PRE8 (Proteasome subunit alpha type-2) in Saccharomyces cerevisiae [P23639]

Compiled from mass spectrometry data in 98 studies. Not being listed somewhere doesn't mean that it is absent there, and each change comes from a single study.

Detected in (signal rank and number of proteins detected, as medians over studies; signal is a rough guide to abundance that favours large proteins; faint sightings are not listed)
cultured cells; #550 of 2900 (90 studies, middle half 450 to 690)
meiotic cells; #530 of 2600 (1 study)
colonies; #820 of 2500 (1 study)

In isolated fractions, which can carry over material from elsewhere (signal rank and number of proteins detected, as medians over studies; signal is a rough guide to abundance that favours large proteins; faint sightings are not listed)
cultured cells, soluble fraction; #550 of 2700 (2 studies, 470 to 630)
cultured cells, chromatin; #720 of 4000 (1 study)
cultured cells, cytosol; #620 of 2600 (1 study)
cultured cells, nucleus; #750 of 3300 (1 study)
cultured cells, mitochondria; #960 of 4100 (1 study)
cultured cells, insoluble fraction; #850 of 3000 (2 studies, 840 to 850)

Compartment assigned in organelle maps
proteasome; yeast cells
proteasome catalytic subunit; yeast cells

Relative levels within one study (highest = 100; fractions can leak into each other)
fractions of cultured cells: whole 100, crude membranes 37, carbonate-washed membranes 31, ER membranes, Rtn1 immunoisolation 30
fractions of cultured cells: 100 kDa filter retentate 100, 30 kDa filter retentate 5
fractions of cultured cells: cytosol 100, 1,000 g pellet 52, 3,000 g pellet 38, 6,000 g pellet 32, down to 78,000 g pellet 25

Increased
nitrogen limitation (C/N 30) vs carbon limitation — Saccharomyces cerevisiae chemostat cultures at dilution rate 0.2 per hour — 1.8x (n=2)
nitrogen limitation (C/N 50) vs carbon limitation — Saccharomyces cerevisiae chemostat cultures at dilution rate 0.2 per hour — 2.9x (n=2)
nitrogen limitation (C/N 115) vs carbon limitation — Saccharomyces cerevisiae chemostat cultures at dilution rate 0.2 per hour — 4x (n=2)
Zeocin vs untreated, in wild-type cells — chromatin fraction of alpha-factor G1-arrested Saccharomyces cerevisiae cells — 1.4x (n=3)
42 °C for 60 min vs 25 °C, wild type — Saccharomyces cerevisiae cells — 2.1x (n=3)
42 °C for 60 min vs 25 °C, Hsf1-depleted Msn2/4-deleted cells — Saccharomyces cerevisiae cells — 2.5x (n=3)
37 °C for 60 min vs 25 °C, Hsf1-depleted Msn2/4-deleted cells — Saccharomyces cerevisiae cells — 2.7x (n=3)
Hsf1 depletion with Msn2/Msn4 deletion vs wild type, at 37 °C for 60 min — Saccharomyces cerevisiae cells — 2.5x (n=3)
10 h vs 0 h in sporulation medium — diploid SK1 budding yeast cells — 1.7x (n=3)
desiccated and rehydrated soluble fraction vs total lysate — clarified lysate of Saccharomyces cerevisiae BY4742 cells from log-phase culture — 1.7x (n=3)
prior heat shock vs no heat shock, 1 h glucose starvation — haploid Saccharomyces cerevisiae cells grown in SCD medium — 2.6x (n=4)
prior heat shock vs no heat shock, 20 h glucose starvation — haploid Saccharomyces cerevisiae cells grown in SCD medium — 2.2x (n=4)

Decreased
rpn4 deletion vs wild type, both untreated — wild-type Saccharomyces cerevisiae cells grown in SCD medium — 1.5x (n=4)
0.45 mM H2O2 (15 min) vs untreated, monosome fraction — sucrose gradient fractions of formaldehyde-crosslinked cytoplasmic extracts from Saccharomyces cerevisiae BY4741 cells — 2.4x (n=4)
oleate vs glucose as carbon source — whole cells of Saccharomyces cerevisiae strain BY4741 — 1.5x (n=4)

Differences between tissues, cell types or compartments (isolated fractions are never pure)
Elo3-isolated ER membranes vs whole cell lysate — Saccharomyces cerevisiae cells expressing Elo3 bait grown in SCD complete medium — 2.8x lower (n=3)
Rtn1-isolated ER membranes vs whole cell lysate — Saccharomyces cerevisiae cells expressing Rtn1 bait grown in SCD complete medium — 2.5x lower (n=3)

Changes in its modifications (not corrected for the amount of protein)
S6 phosphorylation (P23639): rapamycin for 1 h vs untreated, in npr1 deletion cells — Saccharomyces cerevisiae cells grown in synthetic dextrose complete medium — 1.6x lower (n=3)